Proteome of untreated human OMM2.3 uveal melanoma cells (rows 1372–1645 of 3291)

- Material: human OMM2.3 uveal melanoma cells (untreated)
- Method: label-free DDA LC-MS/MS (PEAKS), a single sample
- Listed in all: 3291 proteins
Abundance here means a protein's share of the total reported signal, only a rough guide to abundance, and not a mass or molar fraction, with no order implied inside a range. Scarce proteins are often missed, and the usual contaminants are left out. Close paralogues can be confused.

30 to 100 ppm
Gene,Protein name
AAAS,Aladin
ABHD11,sn-1-specific diacylglycerol lipase ABHD11
ABHD12,Lysophosphatidylserine lipase ABHD12
ABT1,Activator of basal transcription 1
ACADSB,"Short/branched chain specific acyl-CoA dehydrogenase, mitochondrial"
ADSL,Adenylosuccinate lyase
ADSS2,Adenylosuccinate synthetase isozyme 2
AGK,Acylglycerol kinase mitochondrial
AIMP2,Aminoacyl tRNA synthase complex-interacting multifunctional protein 2
AK3,"GTP:AMP phosphotransferase AK3, mitochondrial"
AKAP8L,A-kinase anchor protein 8-like
AKR7A2,Aflatoxin B1 aldehyde reductase member 2
ALG1,Chitobiosyldiphosphodolichol beta-mannosyltransferase
AP3B1,AP-3 complex subunit beta-1
AP3D1,AP-3 complex subunit delta-1
AQR,RNA helicase aquarius
ARCN1,Coatomer subunit delta
ASNS,Asparagine synthetase [glutamine-hydrolyzing]
ATAD2,ATPase family AAA domain-containing protein 2
ATP5PD,"ATP synthase peripheral stalk subunit d, mitochondrial"
ATP6AP2,cDNA FLJ59846 highly similar to Renin receptor
ATP6V0D1,V-type proton ATPase subunit d 1
ATP6V1H,V-type proton ATPase subunit H
BCAP29,B-cell receptor-associated protein 29
BCHE,Cholinesterase
BZW1,eIF5-mimic protein 2
CAPN1,Calpain-1 catalytic subunit
CAPNS1,Calpain small subunit 1
CAT,Catalase
CBX8,Chromobox protein homolog 8
CCAR1,Cell division cycle and apoptosis regulator protein 1
CD2AP,CD2-associated protein
CDC42,Cell division control protein 42 homolog
CELF1,CUGBP Elav-like family member 1
CHAF1B,Chromatin assembly factor 1 subunit B
CHCHD4,Mitochondrial intermembrane space import and assembly protein 40
CHLSN,Protein cholesin
CHMP4B,Charged multivesicular body protein 4b
CHMP6,Charged multivesicular body protein 6
CKAP5,Cytoskeleton-associated protein 5
CLINT1,Clathrin interactor 1
CMAS,N-acylneuraminate cytidylyltransferase
CMPK1,UMP-CMP kinase
CNDP2,Cytosolic non-specific dipeptidase
CNOT1,CCR4-NOT transcription complex subunit 1
COPS2,COP9 signalosome complex subunit 2
COPS5,COP9 signalosome complex subunit 5
COPS6,COP9 signalosome complex subunit 6
COX17,Cytochrome c oxidase copper chaperone
COX6B1,Cytochrome c oxidase subunit 6B1
CPSF2,Cleavage and polyadenylation specificity factor subunit 2
CUL1,Cullin-1
CYP19A1,Aromatase
DCTN2,Dynactin subunit 2
DDX10,Probable ATP-dependent RNA helicase DDX10
DDX41,Probable ATP-dependent RNA helicase DDX41
DERL1,Derlin-1
DNAJA1,DnaJ homolog subfamily A member 1
DNAJC5,DnaJ homolog subfamily C member 5
DNAJC7,DnaJ homolog subfamily C member 7
DNASE2,Deoxyribonuclease-2-alpha
DPM1,Dolichol-phosphate mannosyltransferase subunit 1
DPP3,Dipeptidyl peptidase 3
DPYSL2,Dihydropyrimidinase-related protein 2
DSTN,Destrin
EDF1,Endothelial differentiation-related factor 1
EEA1,Early endosome antigen 1
EIF1AX,"Eukaryotic translation initiation factor 1A, X-chromosomal"
ELOA,Elongin-A
EMC2,ER membrane protein complex subunit 2
ERGIC3,Endoplasmic reticulum-Golgi intermediate compartment protein 3
EXOSC2,Exosome complex component RRP4
EXOSC4,Exosome complex component RRP41
EXOSC9,Exosome complex component RRP45
FAHD2A,"Oxaloacetate tautomerase FAHD2A, mitochondrial"
FAM162A,Protein FAM162A
FAM210A,Protein FAM210A
FAM83H,Protein FAM83H
FDPS,Farnesyl pyrophosphate synthase
FDXR,"NADPH:adrenodoxin oxidoreductase, mitochondrial"
FKBP11,Peptidylprolyl isomerase
FKBP8,Peptidyl-prolyl cis-trans isomerase FKBP8
FLII,Protein flightless-1 homolog
FOXK1,Forkhead box protein K1
FUNDC2,FUN14 domain-containing protein 2
GCDH,"Glutaryl-CoA dehydrogenase, mitochondrial"
GDI2,Rab GDP dissociation inhibitor beta
GLOD4,Glyoxalase domain-containing protein 4
GLRX3,Glutaredoxin-3
GM2A,Ganglioside GM2 activator
GNB1,Guanine nucleotide-binding protein G(I)/G(S)/G(T) subunit beta-1
GNB2,Guanine nucleotide-binding protein G(I)/G(S)/G(T) subunit beta-2
GNL2,Nucleolar GTP-binding protein 2
GOLGA2,Golgin subfamily A member 2
GPATCH4,G patch domain-containing protein 4
GRWD1,Glutamate-rich WD repeat-containing protein 1
GSR,"Glutathione reductase, mitochondrial"
GSS,Glutathione synthetase
GTF3C1,General transcription factor 3C polypeptide 1
HLTF,Helicase-like transcription factor
HMGCS1,"Hydroxymethylglutaryl-CoA synthase, cytoplasmic"
HTATSF1,17S U2 SnRNP complex component HTATSF1
IDH3G,"Isocitrate dehydrogenase [NAD] subunit gamma, mitochondrial"
IGF2BP2,Insulin-like growth factor 2 mRNA-binding protein 2
IGF2R,Cation-independent mannose-6-phosphate receptor
IPO7,Importin-7
ITPA,Inosine triphosphate pyrophosphatase
KGD4,Alpha-ketoglutarate dehydrogenase component 4
LAMC1,Laminin subunit gamma-1
LAMTOR1,Ragulator complex protein LAMTOR1
LAMTOR5,Ragulator complex protein LAMTOR5
LARP4,La-related protein 4
LARS2,"Leucine--tRNA ligase, mitochondrial"
LAS1L,Ribosomal biogenesis protein LAS1L
LBR,Delta(14)-sterol reductase LBR
LIMA1,LIM domain and actin-binding protein 1
LUC7L,Putative RNA-binding protein Luc7-like 1
LZTS1,Leucine zipper putative tumor suppressor 1
MAD1L1,Mitotic spindle assembly checkpoint protein MAD1
MECP2,Methyl-CpG-binding protein 2
MFAP1,Microfibrillar-associated protein 1
MITF,Microphthalmia-associated transcription factor
MLIP,Muscular LMNA-interacting protein
MMP14,Matrix metalloproteinase-14
MPHOSPH10,U3 small nucleolar ribonucleoprotein protein MPP10
MPZL1,Myelin protein zero-like protein 1
MRPL15,Large ribosomal subunit protein uL15m
MRPL21,Large ribosomal subunit protein bL21m
MRPL24,Large ribosomal subunit protein uL24m
MRPL3,Large ribosomal subunit protein uL3m
MRPL38,Large ribosomal subunit protein mL38
MRPL39,Large ribosomal subunit protein mL39
MRPL46,Large ribosomal subunit protein mL46
MRPL47,Large ribosomal subunit protein uL29m
MRPL48,39S ribosomal protein L48 mitochondrial
MRPS15,Small ribosomal subunit protein uS15m
MRPS25,Small ribosomal subunit protein mS25
MRPS27,Small ribosomal subunit protein mS27
MRPS28,Small ribosomal subunit protein bS1m
MRPS31,Small ribosomal subunit protein mS31
MRPS9,Small ribosomal subunit protein uS9m
MT-CO1,Cytochrome c oxidase subunit 1
MTCH2,Mitochondrial carrier homolog 2
NAPG,Gamma-soluble NSF attachment protein
NARS2,Asparaginyl-tRNA synthetase
NCEH1,Neutral cholesterol ester hydrolase 1
NDUFAB1,"Acyl carrier protein, mitochondrial"
NDUFAF4,NADH dehydrogenase [ubiquinone] 1 alpha subcomplex assembly factor 4
NDUFAF7,"Protein arginine methyltransferase NDUFAF7, mitochondrial"
NDUFB10,NADH dehydrogenase [ubiquinone] 1 beta subcomplex subunit 10
NDUFB3,NADH dehydrogenase [ubiquinone] 1 beta subcomplex subunit 3
NDUFB6,NADH dehydrogenase [ubiquinone] 1 beta subcomplex subunit 6
NDUFS8,NADH dehydrogenase [ubiquinone] iron-sulfur protein 8 mitochondrial
NFU1,"NFU1 iron-sulfur cluster scaffold homolog, mitochondrial"
NHP2,H/ACA ribonucleoprotein complex subunit 2
NIP7,60S ribosome subunit biogenesis protein NIP7 homolog
NIPSNAP1,Protein NipSnap homolog 1
NIPSNAP3A,Protein NipSnap homolog 3A
NOL10,Nucleolar protein 10
NOL7,U3 small nucleolar RNA-associated protein NOL7
NOP10,H/ACA ribonucleoprotein complex subunit 3
NOP16,Nucleolar protein 16
NPLOC4,Nuclear protein localization protein 4 homolog
NUCKS1,Nuclear ubiquitous casein and cyclin-dependent kinase substrate 1
NUP35,Nucleoporin NUP35
NUP58,Nucleoporin p58/p45
NUP62,Nuclear pore glycoprotein p62
NUP85,Nuclear pore complex protein Nup85
OTUB1,Ubiquitin thioesterase OTUB1
P4HA2,Prolyl 4-hydroxylase subunit alpha-2
PAG1,Phosphoprotein associated with glycosphingolipid-enriched microdomains 1
PAK2,Serine/threonine-protein kinase PAK 2
PCMT1,Protein-L-isoaspartate(D-aspartate) O-methyltransferase
PDAP1,28 kDa heat- and acid-stable phosphoprotein
PDCD4,Programmed cell death protein 4
PDE12,2' 5'-phosphodiesterase 12
PDHX,"Pyruvate dehydrogenase protein X component, mitochondrial"
PDK3,"[Pyruvate dehydrogenase (acetyl-transferring)] kinase isozyme 3, mitochondrial"
PINX1,PIN2/TERF1-interacting telomerase inhibitor 1
PLD3,5'-3' exonuclease PLD3
PLIN2,Perilipin-2
PLSCR1,Phospholipid scramblase
PLXNB2,Plexin-B2
POLDIP2,cDNA FLJ52257 highly similar to Polymerase delta-interacting protein 2
POLR1B,DNA-directed RNA polymerase I subunit RPA2
POLR1E,DNA-directed RNA polymerase I subunit RPA49
POLR1G,DNA-directed RNA polymerase I subunit RPA34
POLR2H,DNA-directed RNA polymerases I II and III subunit RPABC3
POLRMT,"DNA-directed RNA polymerase, mitochondrial"
PPP1CB,Serine/threonine-protein phosphatase PP1-beta catalytic subunit
PPP1R8,Nuclear inhibitor of protein phosphatase 1
PPP2CB,Serine/threonine-protein phosphatase 2A catalytic subunit beta isoform
PRKAR2A,cAMP-dependent protein kinase type II-alpha regulatory subunit
PRPF38A,Pre-mRNA-splicing factor 38A
PRXL2A,Peroxiredoxin-like 2A
PSAP,Prosaposin
PSMD4,26S proteasome non-ATPase regulatory subunit 4
PSME2,Proteasome activator complex subunit 2
PSME4,Proteasome activator complex subunit 4
PTCD3,Small ribosomal subunit protein mS39
QDPR,Dihydropteridine reductase
RAB1A,Ras-related protein Rab-1A
RACGAP1,Rac GTPase-activating protein 1
RAI14,Ankycorbin
RAP1B,Ras-related protein Rap-1b
RBBP6,E3 ubiquitin-protein ligase RBBP6
RCOR1,REST corepressor 1
RIOX2,Ribosomal oxygenase 2
RMDN1,Regulator of microtubule dynamics protein 1
RNF40,E3 ubiquitin-protein ligase BRE1B
RNPEP,Aminopeptidase B
RPL39,Large ribosomal subunit protein eL39
RPS27L,Ribosomal protein eS27-like
RTRAF,"RNA transcription, translation and transport factor protein"
S100A11,Protein S100-A11
SBDS,Ribosome maturation protein SBDS
SCFD1,Sec1 family domain-containing protein 1
SDAD1,Protein SDA1
SEC11A,Signal peptidase complex catalytic subunit SEC11
SEC13,Protein SEC13 homolog
SEC62,Translocation protein SEC62
SGCD,Delta-sarcoglycan
SGTA,Small glutamine-rich tetratricopeptide repeat-containing protein alpha
SLC16A1,Monocarboxylate transporter 1
SLC16A6,Monocarboxylate transporter 7
SLC25A22,Mitochondrial glutamate carrier 1
SLC2A1,"Solute carrier family 2, facilitated glucose transporter member 1"
SLC4A1AP,Kanadaptin
SMARCB1,SWI/SNF-related matrix-associated actin-dependent regulator of chromatin subfamily B member 1
SNRPF,Small nuclear ribonucleoprotein F
SNX1,Sorting nexin-1
SOAT1,Sterol O-acyltransferase 1
SPNS1,Protein spinster homolog 1
SQLE,Squalene monooxygenase
SRP68,Signal recognition particle subunit SRP68
STAG2,Cohesin subunit SA-2
STAU1,Double-stranded RNA-binding protein Staufen homolog 1
STXBP1,Syntaxin-binding protein 1
STXBP2,Syntaxin-binding protein 2
SURF6,Surfeit locus protein 6
SVIP,Small VCP/p97-interacting protein
TACO1,Translational activator of cytochrome c oxidase 1
TASOR,Protein TASOR
TBCA,Tubulin-specific chaperone A
TBL1XR1,F-box-like/WD repeat-containing protein TBL1XR1
TFB2M,"Dimethyladenosine transferase 2, mitochondrial"
THOC2,THO complex subunit 2
THOC5,THO complex subunit 5
TMCO1,Calcium load-activated calcium channel
TMEM165,Putative divalent cation/proton antiporter TMEM165
TMOD3,Tropomodulin-3
TNPO1,Transportin-1
TPM4,Tropomyosin alpha-4 chain
TPMT,Thiopurine S-methyltransferase
TRIM25,E3 ubiquitin/ISG15 ligase TRIM25
TRMT6,tRNA (adenine(58)-N(1))-methyltransferase non-catalytic subunit TRM6
TSN,Translin
TWF1,Twinfilin-1
TXN2,"Thioredoxin, mitochondrial"
TXNRD2,Thioredoxin reductase 2 mitochondrial
UFL1,E3 UFM1-protein ligase 1
UMPS,Uridine 5'-monophosphate synthase
UTP11,Probable U3 small nucleolar RNA-associated protein 11
UTRN,Utrophin
VRK1,Serine/threonine-protein kinase VRK1
VWA8,von Willebrand factor A domain-containing protein 8
WDR75,WD repeat-containing protein 75
XPC,DNA repair protein complementing XP-C cells
XPO5,Exportin-5
XRCC1,DNA repair protein XRCC1
YBX3,Y-box-binding protein 3
YME1L1,ATP-dependent zinc metalloprotease YME1L1
YTHDC1,YTH domain-containing protein 1
ZC3H18,Zinc finger CCCH domain-containing protein 18